# 8,15-DiHETE

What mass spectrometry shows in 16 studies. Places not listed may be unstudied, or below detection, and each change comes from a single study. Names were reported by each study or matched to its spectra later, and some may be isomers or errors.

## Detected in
blood plasma (Homo sapiens) [4 studies]
feces (Homo sapiens) [2 studies]
corpus luteum (Bos taurus) [1 study]
head (Drosophila melanogaster) [1 study]
fruit (Eriobotrya japonica) [1 study]
liver (Macaca fascicularis) [1 study]
blood serum (Macaca fascicularis) [1 study]
hepatic portal vein serum (Macaca fascicularis) [1 study]
bronchoalveolar lavage fluid (Macaca mulatta) [1 study]
left lung (Macaca mulatta) [1 study]
right lung (Macaca mulatta) [1 study]
trachea (Macaca mulatta) [1 study]
adipose tissue (Mus musculus) [1 study]
blood plasma (Mus musculus) [1 study]
liver (Mus musculus) [1 study]
adipose tissue (Ovis aries) [1 study]
blood plasma (Rattus norvegicus) [1 study]

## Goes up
coconut oil high-fat diet vs chow diet — blood plasma of male C57BL/6N mice fed for 24 weeks — 7.2x (n=4)
colorectal adenoma vs healthy controls — human feces — 1.7x (n=30)